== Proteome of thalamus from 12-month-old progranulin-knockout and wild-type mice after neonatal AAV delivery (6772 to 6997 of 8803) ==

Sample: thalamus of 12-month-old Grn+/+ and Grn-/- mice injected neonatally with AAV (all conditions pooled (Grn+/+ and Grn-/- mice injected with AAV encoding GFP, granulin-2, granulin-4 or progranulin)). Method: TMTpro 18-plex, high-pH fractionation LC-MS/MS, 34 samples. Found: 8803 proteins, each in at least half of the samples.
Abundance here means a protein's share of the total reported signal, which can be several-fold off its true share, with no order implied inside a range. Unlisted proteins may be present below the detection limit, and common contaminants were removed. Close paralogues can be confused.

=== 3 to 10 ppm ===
0610010K14Rik; Ace2; Adgre5; Adgrf5; Alkbh5; Ankrd52; Ap4b1; Apbb1ip; Arhgef25; Arl4c; Asb13; Asf1a; Atg14; Atp13a2; Atxn7l3b; BC067074; Bcar3; Bet1; Borcs8; Brd2; Brd7.
Btd; Caly; Camk2n1; Cand2; Casc3; Casp9; Cep104; Chrm3; Chst1; Chst2; Cibar1; Clstn2; Col6a1; Col6a2; Cox14; Cry2; Csf1r; Ctdsp1; Cthrc1; Dbh; Dbndd2.
Dbr1; Ddx19b; Dimt1; Dpagt1; Echdc2; Eif1ad; Emp2; Ercc2; Ero1b; Etfrf1; Exosc4; Fbln1; Fbxw5; Fibcd1; Flrt1; Fmn1; Fmo2; Fndc4; Fra10ac1; G2e3; G6pc3.
Gm15294; Gm28042; Golim4; Gorasp1; Gpat3; Gpatch1; Gpr155; Grik5; Gskip; Gstp2; Gtf2e1; Gtf3c2; Gtf3c6; Heatr3; Heca; Helz; Hgh1; Hopx; Hspa1l; Ift52; Igfbp4.
Igsf3; Inip; Ints12; Irs1; Itgb1bp1; Itprid2; Jak2; Kcnn3; Klhl5; Klkb1; Lonp2; Lrrk2; Lyrm2; Lyrm9; Map3k9; Mest; Metap1d; Mettl1; Mid2; Morn4; Mpped2.
Mre11; Mrfap1; Mrps14; Mvb12a; Mzt2; Nap1l2; Nbr1; Necab3; Nek3; Nek6; Nelfcd; Nfix; Nfxl1; Nipbl; Nol6; Nopchap1; Nsd2; Nsd3; Nsun4; Nsun6; Nudt13.
Nxn; Oard1; Olig1; Oprl1; Osbpl5; Paat; Palld; Pcnx1; Pdia5; Pdpn; Pecr; Pgpep1; Pigo; Pigu; Pkd2; Pla1a; Pla2g4a; Pml; Pold2; Polr1a; Ppp1r3d.
Prcp; Prkdc; Prox1; Ptpro; Pvr; Q5EBG8 (Uncharacterized protein C1orf50 homolog); Q80X32 (UPF0461 protein C5orf24 homolog); Q8BN57 (Protein C3orf33 homolog); Q9CWB7 (Glutaredoxin-like protein C5orf63 homolog); Rcan3; Rcbtb2; Recql; Rfc4; Rft1; Rims4; Rnf170; Rtf2; Rybp; Sbspon; Selenoh; Selenok.
Septin12; Sgk2; Shpk; Shroom4; Slc17a5; Slc35e3; Slc7a3; Slc9a5; Slc9a8; Smug1; Snx33; Snx8; Sox10; Spata18; Spns1; Sstr2; Stk26; Susd4; Susd5; Sybu; Taf10.
Taf9b; Tbc1d20; Tbc1d25; Tbc1d8; Tbkbp1; Tgfbi; Tm9sf1; Tmed3; Tmem127; Tmem151b; Tmem51; Tom1l1; Tram1; Trim35; Tspan3; Tspan5; Tspyl1; Ttc8; Tubgcp5; Ube2e2; Ubr7.
Uhrf2; Uqcc3; Utp15; Vav2; Vma12; Vrk3; Vsir; Vstm2a; Vwc2; Zdbf2; Zdhhc2; Zfand5; Zfand6; Zgpat; Zhx2; Znf532.